**Proteome of mouse heart tissue after sham surgery [1-265 of 2925]**

Whole heart tissue was taken from mice that had a sham operation, the control for the cecal ligation and puncture (CLP) model of polymicrobial sepsis. CLP is used to study sepsis-induced cardiomyopathy. The sham procedure opens the abdomen without ligating or puncturing the cecum.

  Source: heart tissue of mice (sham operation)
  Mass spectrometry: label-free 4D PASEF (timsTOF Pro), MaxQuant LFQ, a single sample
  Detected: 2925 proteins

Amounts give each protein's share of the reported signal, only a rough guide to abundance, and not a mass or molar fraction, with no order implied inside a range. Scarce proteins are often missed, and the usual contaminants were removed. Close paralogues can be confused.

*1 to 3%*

| Symbol | Protein |
| --- | --- |
| Atp5f1a | ATP synthase F(1) complex subunit alpha, mitochondrial |
| Atp5f1b | ATP synthase F(1) complex catalytic subunit beta, mitochondrial |
| Fabp3 | Fatty acid-binding protein, heart |
| Hba | Hemoglobin subunit alpha |
| Hbb-b1 | Hemoglobin subunit beta-1 |
| Mb | Myoglobin |
| Mdh2 | Malate dehydrogenase, mitochondrial |
| Slc25a4 | ADP/ATP translocase 1 |

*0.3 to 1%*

| Symbol | Protein |
| --- | --- |
| Acaa2 | 3-ketoacyl-CoA thiolase, mitochondrial |
| Acadl | Long-chain specific acyl-CoA dehydrogenase, mitochondrial |
| Acadm | Medium-chain specific acyl-CoA dehydrogenase, mitochondrial |
| Aco2 | Aconitate hydratase, mitochondrial |
| Actc1 | Actin, alpha cardiac muscle 1 |
| Alb | Albumin |
| Aldoa | Fructose-bisphosphate aldolase A |
| Atp2a2 | Sarcoplasmic/endoplasmic reticulum calcium ATPase 2 |
| Atp5f1c | ATP synthase F(1) complex subunit gamma, mitochondrial |
| Atp5f1d | ATP synthase F(1) complex subunit delta, mitochondrial |
| Atp5me | ATP synthase F(0) complex subunit e, mitochondrial |
| Atp5mf | ATP synthase F(0) complex subunit f, mitochondrial |
| Atp5mg | ATP synthase F(0) complex subunit g, mitochondrial |
| Atp5pb | ATP synthase peripheral stalk subunit b, mitochondrial |
| Atp5pd | ATP synthase peripheral stalk subunit d, mitochondrial |
| Atp5po | ATP synthase peripheral stalk subunit OSCP, mitochondrial |
| Ckm | Creatine kinase M-type |
| Ckmt2 | Creatine kinase S-type, mitochondrial |
| Cox4i1 | Cytochrome c oxidase subunit 4 isoform 1, mitochondrial |
| Cox5a | Cytochrome c oxidase subunit 5A, mitochondrial |
| Cox5b | Cytochrome c oxidase subunit 5B, mitochondrial |
| Cox6a2 | Cytochrome c oxidase subunit 6A2, mitochondrial |
| Cox6b1 | Cytochrome c oxidase subunit 6B1 |
| Cox7a1 | Cytochrome c oxidase subunit 7A1, mitochondrial |
| Cs | Citrate synthase, mitochondrial |
| Csrp3 | Cysteine and glycine-rich protein 3 |
| Cycs | Cytochrome c, somatic |
| Dld | Dihydrolipoyl dehydrogenase, mitochondrial |
| Eno3 | Beta-enolase |
| Etfa | Electron transfer flavoprotein subunit alpha, mitochondrial |
| Etfb | Electron transfer flavoprotein subunit beta |
| Gapdh | Glyceraldehyde-3-phosphate dehydrogenase |
| Got1 | Aspartate aminotransferase, cytoplasmic |
| Got2 | Aspartate aminotransferase, mitochondrial |
| Hadha | Trifunctional enzyme subunit alpha, mitochondrial |
| Hadhb | Trifunctional enzyme subunit beta, mitochondrial |
| Idh2 | Isocitrate dehydrogenase [NADP], mitochondrial |
| Idh3a | Isocitrate dehydrogenase [NAD] subunit alpha, mitochondrial |
| Ldha | L-lactate dehydrogenase A chain |
| Ldhb | L-lactate dehydrogenase B chain |
| Mdh1 | Malate dehydrogenase, cytoplasmic |
| Mtco1 | Cytochrome c oxidase subunit 1 |
| Mtco2 | Cytochrome c oxidase subunit 2 |
| Myh6 | Myosin-6 |
| Myl2 | Myosin regulatory light chain 2, ventricular/cardiac muscle isoform |
| Myl3 | Myosin light chain 3 |
| Ndufa12 | NADH dehydrogenase [ubiquinone] 1 alpha subcomplex subunit 12 |
| Ndufa4 | Cytochrome c oxidase subunit NDUFA4 |
| Ndufab1 | Acyl carrier protein, mitochondrial |
| Ndufb4 | NADH dehydrogenase [ubiquinone] 1 beta subcomplex subunit 4 |
| Pdha1 | Pyruvate dehydrogenase E1 component subunit alpha, somatic form, mitochondrial |
| Pdhb | Pyruvate dehydrogenase E1 component subunit beta, mitochondrial |
| Rps27a/Ubb/Ubc | Ubiquitin-ribosomal protein eS31 fusion protein |
| Ryr3 | Ryanodine receptor 3 |
| Sdha | Succinate dehydrogenase [ubiquinone] flavoprotein subunit, mitochondrial |
| Slc25a3 | Solute carrier family 25 member 3 |
| Sod2 | Superoxide dismutase [Mn], mitochondrial |
| Srl | Sarcalumenin |
| Sucla2 | Succinate--CoA ligase [ADP-forming] subunit beta, mitochondrial |
| Suclg1 | Succinate--CoA ligase [ADP/GDP-forming] subunit alpha, mitochondrial |
| Tpi1 | Triosephosphate isomerase |
| Uqcr10 | Cytochrome b-c1 complex subunit 9 |
| Uqcrb | Cytochrome b-c1 complex subunit 7 |
| Uqcrc1 | Cytochrome b-c1 complex subunit 1, mitochondrial |
| Uqcrc2 | Cytochrome b-c1 complex subunit 2, mitochondrial |
| Uqcrfs1 | Cytochrome b-c1 complex subunit Rieske, mitochondrial |
| Vdac1 | Non-selective voltage-gated ion channel VDAC1 |

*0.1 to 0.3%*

| Gene | Name |
| --- | --- |
| Acads | Short-chain specific acyl-CoA dehydrogenase, mitochondrial |
| Acadvl | Very long-chain specific acyl-CoA dehydrogenase, mitochondrial |
| Acat1 | Acetyl-CoA acetyltransferase, mitochondrial |
| Acot13 | Acyl-coenzyme A thioesterase 13 |
| Acsl1 | Long-chain-fatty-acid--CoA ligase 1 |
| Actb | Actin, cytoplasmic 1 |
| Actn2 | Alpha-actinin-2 |
| Ak1 | Adenylate kinase isoenzyme 1 |
| Akr1b1 | Aldo-keto reductase family 1 member B1 |
| Apoa1 | Apolipoprotein A-I |
| Apoo | MICOS complex subunit Mic26 |
| Atp1a1 | Sodium/potassium-transporting ATPase subunit alpha-1 |
| Atp5f1e | ATP synthase F(1) complex subunit epsilon, mitochondrial |
| Atp5mk | ATP synthase F(0) complex subunit k, mitochondrial |
| Atp5pf | ATP synthase peripheral stalk subunit F6, mitochondrial |
| Birc6 | Dual E2 ubiquitin-conjugating enzyme/E3 ubiquitin-protein ligase BIRC6 |
| Casq2 | Calsequestrin-2 |
| Cavin1 | Caveolae-associated protein 1 |
| Cd36 | Platelet glycoprotein 4 |
| Cisd1 | CDGSH iron-sulfur domain-containing protein 1 |
| Copa | Coatomer subunit alpha |
| Coq9 | Ubiquinone biosynthesis protein COQ9, mitochondrial |
| Cox6a1 | Cytochrome c oxidase subunit 6A1, mitochondrial |
| Cox6c | Cytochrome c oxidase subunit 6C |
| Cox7c | Cytochrome c oxidase subunit 7C, mitochondrial |
| Cpt1b | Carnitine O-palmitoyltransferase 1, muscle isoform |
| Crat | Carnitine O-acetyltransferase |
| Crip2 | Cysteine-rich protein 2 |
| Cryab | Alpha-crystallin B chain |
| Cyc1 | Cytochrome c1, heme protein, mitochondrial |
| Dbi | Acyl-CoA-binding protein |
| Decr1 | 2,4-dienoyl-CoA reductase [(3E)-enoyl-CoA-producing], mitochondrial |
| Dlat | Dihydrolipoyllysine-residue acetyltransferase component of pyruvate dehydrogenase complex, mitochondrial |
| Dlst | Dihydrolipoyllysine-residue succinyltransferase component of 2-oxoglutarate dehydrogenase complex, mitochondrial |
| Ech1 | Delta(3,5)-Delta(2,4)-dienoyl-CoA isomerase, mitochondrial |
| Echs1 | Enoyl-CoA hydratase, mitochondrial |
| Eci1 | Enoyl-CoA delta isomerase 1, mitochondrial |
| Eef1a2 | Elongation factor 1-alpha 2 |
| Eno1 | Alpha-enolase |
| Etfdh | Electron transfer flavoprotein-ubiquinone oxidoreductase, mitochondrial |
| Fabp4 | Fatty acid-binding protein, adipocyte |
| Fh | Fumarate hydratase, mitochondrial |
| Fhl2 | Four and a half LIM domains protein 2 |
| Gatd3 | Glutamine amidotransferase-like class 1 domain-containing protein 3, mitochondrial |
| Gpi | Glucose-6-phosphate isomerase |
| Gstm1 | Glutathione S-transferase Mu 1 |
| Gstp1/Gstp2 | Glutathione S-transferase P 1 |
| H2az2/H2az1 | Histone H2A.V |
| H3-5/H3-3a/H3c2 | Histone H3.3C |
| H4c1 | Histone H4 |
| Hadh | Hydroxyacyl-coenzyme A dehydrogenase, mitochondrial |
| Hdhd3 | Haloacid dehalogenase-like hydrolase domain-containing protein 3 |
| Hist1h2bp/H2bc12/H2bc4/… | Histone H2B type 1-P |
| Hsd17b10 | 3-hydroxyacyl-CoA dehydrogenase type-2 |
| Hsp90ab1 | Heat shock protein HSP 90-beta |
| Hspa5 | Endoplasmic reticulum chaperone BiP |
| Hspa8 | Heat shock cognate 71 kDa protein |
| Hspa9 | Stress-70 protein, mitochondrial |
| Hspb1 | Heat shock protein beta-1 |
| Hspd1 | 60 kDa heat shock protein, mitochondrial |
| Hspe1 | 10 kDa heat shock protein, mitochondrial |
| Idh3g | Isocitrate dehydrogenase [NAD] subunit gamma 1, mitochondrial |
| Immt | MICOS complex subunit Mic60 |
| Ldb3 | LIM domain-binding protein 3 |
| Lgals1 | Galectin-1 |
| Mgst3 | Glutathione S-transferase 3, mitochondrial |
| Mif | Macrophage migration inhibitory factor |
| Mpc2 | Mitochondrial pyruvate carrier 2 |
| Mybpc3 | Myosin-binding protein C, cardiac-type |
| Ndrg2 | Protein NDRG2 |
| Ndufa10 | NADH dehydrogenase [ubiquinone] 1 alpha subcomplex subunit 10, mitochondrial |
| Ndufa11 | NADH dehydrogenase [ubiquinone] 1 alpha subcomplex subunit 11 |
| Ndufa13 | NADH dehydrogenase [ubiquinone] 1 alpha subcomplex subunit 13 |
| Ndufa2 | NADH dehydrogenase [ubiquinone] 1 alpha subcomplex subunit 2 |
| Ndufa3 | NADH dehydrogenase [ubiquinone] 1 alpha subcomplex subunit 3 |
| Ndufa5 | NADH dehydrogenase [ubiquinone] 1 alpha subcomplex subunit 5 |
| Ndufa6 | NADH dehydrogenase [ubiquinone] 1 alpha subcomplex subunit 6 |
| Ndufa7 | NADH dehydrogenase [ubiquinone] 1 alpha subcomplex subunit 7 |
| Ndufa8 | NADH dehydrogenase [ubiquinone] 1 alpha subcomplex subunit 8 |
| Ndufa9 | NADH dehydrogenase [ubiquinone] 1 alpha subcomplex subunit 9, mitochondrial |
| Ndufb1 | NADH dehydrogenase [ubiquinone] 1 beta subcomplex subunit 1 |
| Ndufb10 | NADH dehydrogenase [ubiquinone] 1 beta subcomplex subunit 10 |
| Ndufb11 | NADH dehydrogenase [ubiquinone] 1 beta subcomplex subunit 11, mitochondrial |
| Ndufb3 | NADH dehydrogenase [ubiquinone] 1 beta subcomplex subunit 3 |
| Ndufb5 | NADH dehydrogenase [ubiquinone] 1 beta subcomplex subunit 5, mitochondrial |
| Ndufb6 | NADH dehydrogenase [ubiquinone] 1 beta subcomplex subunit 6 |
| Ndufb7 | NADH dehydrogenase [ubiquinone] 1 beta subcomplex subunit 7 |
| Ndufb8 | NADH dehydrogenase [ubiquinone] 1 beta subcomplex subunit 8, mitochondrial |
| Ndufb9 | NADH dehydrogenase [ubiquinone] 1 beta subcomplex subunit 9 |
| Ndufc2 | NADH dehydrogenase [ubiquinone] 1 subunit C2 |
| Ndufs1 | NADH-ubiquinone oxidoreductase 75 kDa subunit, mitochondrial |
| Ndufs2 | NADH dehydrogenase [ubiquinone] iron-sulfur protein 2, mitochondrial |
| Ndufs3 | NADH dehydrogenase [ubiquinone] iron-sulfur protein 3, mitochondrial |
| Ndufs4 | NADH dehydrogenase [ubiquinone] iron-sulfur protein 4, mitochondrial |
| Ndufs6 | NADH dehydrogenase [ubiquinone] iron-sulfur protein 6, mitochondrial |
| Ndufs7 | NADH dehydrogenase [ubiquinone] iron-sulfur protein 7, mitochondrial |
| Ndufs8 | NADH dehydrogenase [ubiquinone] iron-sulfur protein 8, mitochondrial |
| Ndufv1 | NADH dehydrogenase [ubiquinone] flavoprotein 1, mitochondrial |
| Ndufv2 | NADH dehydrogenase [ubiquinone] flavoprotein 2, mitochondrial |
| Nipsnap2 | Protein NipSnap homolog 2 |
| Nme2 | Nucleoside diphosphate kinase B |
| Ogdh | 2-oxoglutarate dehydrogenase complex component E1 |
| Oxct1 | Succinyl-CoA:3-ketoacid coenzyme A transferase 1, mitochondrial |
| Pdhx | Pyruvate dehydrogenase protein X component, mitochondrial |
| Pfkm | ATP-dependent 6-phosphofructokinase, muscle type |
| Pgam2 | Phosphoglycerate mutase 2 |
| Pgk1 | Phosphoglycerate kinase 1 |
| Phb2 | Prohibitin-2 |
| Pkm | Pyruvate kinase PKM |
| Ppia | Peptidyl-prolyl cis-trans isomerase A |
| Prdx2 | Peroxiredoxin-2 |
| Prdx3 | Thioredoxin-dependent peroxide reductase, mitochondrial |
| Prdx5 | Peroxiredoxin-5, mitochondrial |
| Pygm | Glycogen phosphorylase, muscle form |
| Sdhb | Succinate dehydrogenase [ubiquinone] iron-sulfur subunit, mitochondrial |
| Sdhc | Succinate dehydrogenase cytochrome b560 subunit, mitochondrial |
| Sec31b | Protein transport protein Sec31B |
| Serpina1c/Serpina1a | Alpha-1-antitrypsin 1-3 |
| Serpina3k | Serine protease inhibitor A3K |
| Slc25a11 | Mitochondrial 2-oxoglutarate/malate carrier protein |
| Slc25a12 | Electrogenic aspartate/glutamate antiporter SLC25A12, mitochondrial |
| Slc25a5 | ADP/ATP translocase 2 |
| Sod1 | Superoxide dismutase [Cu-Zn] |
| Tf | Serotransferrin |
| Tnnc1 | Troponin C, slow skeletal and cardiac muscles |
| Tnni3 | Troponin I, cardiac muscle |
| Tpm1 | Tropomyosin alpha-1 chain |
| Trim72 | Tripartite motif-containing protein 72 |
| Tubb4b | Tubulin beta-4B chain |
| Tufm | Elongation factor Tu, mitochondrial |
| Uqcrh | Cytochrome b-c1 complex subunit 6, mitochondrial |
| Vcp | Transitional endoplasmic reticulum ATPase |
| Vdac2 | Non-selective voltage-gated ion channel VDAC2 |
| Vdac3 | Non-selective voltage-gated ion channel VDAC3 |
| Ywhae | 14-3-3 protein epsilon |

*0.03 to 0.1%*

| Symbol | Description |
| --- | --- |
| Acot2 | Acyl-coenzyme A thioesterase 2, mitochondrial |
| Acss1 | Acetyl-coenzyme A synthetase 2-like, mitochondrial |
| Aifm1 | Apoptosis-inducing factor 1, mitochondrial |
| Aldh2 | Aldehyde dehydrogenase, mitochondrial |
| Aldh6a1 | Methylmalonate-semialdehyde/malonate-semialdehyde dehydrogenase [acylating], mitochondrial |
| Anxa6 | Annexin A6 |
| Arhgdia | Rho GDP-dissociation inhibitor 1 |
| Atp1b1 | Sodium/potassium-transporting ATPase subunit beta-1 |
| Atp5mj | ATP synthase F(0) complex subunit j, mitochondrial |
| C1qbp | Complement component 1 Q subcomponent-binding protein, mitochondrial |
| Ca2 | Carbonic anhydrase 2 |
| Calm3/Calm2/Calm1/… | Calmodulin-3 |
| Cav1 | Caveolin-1 |
| Chchd3 | MICOS complex subunit Mic19 |
| Cox7a2 | Cytochrome c oxidase subunit 7A2, mitochondrial |
| Cpt2 | Carnitine O-palmitoyltransferase 2, mitochondrial |
| Ddi2 | Protein DDI1 homolog 2 |
| Des | Desmin |
| Dynll2 | Dynein light chain 2, cytoplasmic |
| Ephx2 | Bifunctional epoxide hydrolase 2 |
| Fth1 | Ferritin heavy chain |
| Gstm2 | Glutathione S-transferase Mu 2 |
| Hpx | Hemopexin |
| Hsp90b1 | Endoplasmin |
| Hspb6 | Heat shock protein beta-6 |
| Ivd | Isovaleryl-CoA dehydrogenase, mitochondrial |
| Larp1 | La-related protein 1 |
| Macrod1 | ADP-ribose glycohydrolase MACROD1 |
| Mpc1 | Mitochondrial pyruvate carrier 1 |
| Mtch2 | Mitochondrial carrier homolog 2 |
| Mtnd4 | NADH-ubiquinone oxidoreductase chain 4 |
| Myom1 | Myomesin-1 |
| Ndufs5 | NADH dehydrogenase [ubiquinone] iron-sulfur protein 5 |
| Pebp1 | Phosphatidylethanolamine-binding protein 1 |
| Pfn1 | Profilin-1 |
| Pgm1 | Phosphoglucomutase-1 |
| Phb1 | Prohibitin 1 |
| Ppif | Peptidyl-prolyl cis-trans isomerase F, mitochondrial |
| Prdx1 | Peroxiredoxin-1 |
| Prdx6 | Peroxiredoxin-6 |
| Pygb | Glycogen phosphorylase, brain form |
| Reep5 | Receptor expression-enhancing protein 5 |
| S100a1 | Protein S100-A1 |
| Samm50 | Sorting and assembly machinery component 50 homolog |
| Serpina1d | Alpha-1-antitrypsin 1-4 |
| Serpina1e | Alpha-1-antitrypsin 1-5 |
| Slc25a20 | Mitochondrial carnitine/acylcarnitine carrier protein |
| Spata16 | Spermatogenesis-associated protein 16 |
| Tnnt2 | Troponin T, cardiac muscle |
| Tpp2 | Tripeptidyl-peptidase 2 |
| Ttn | Titin |
| Tuba1b | Tubulin alpha-1B chain |
| Tuba4a | Tubulin alpha-4A chain |
| Uqcrq | Cytochrome b-c1 complex subunit 8 |
| Vim | Vimentin |

The most abundant proteins fit oxidative, fatty-acid-fuelled cardiac muscle: myoglobin, heart fatty-acid-binding protein, ventricular myosin light chains, mitochondrial creatine kinase, many subunits of ATP synthase and cytochrome c oxidase, and both subunits of the beta-oxidation trifunctional enzyme. Hemoglobin chains and albumin rank near the top because the heart holds blood.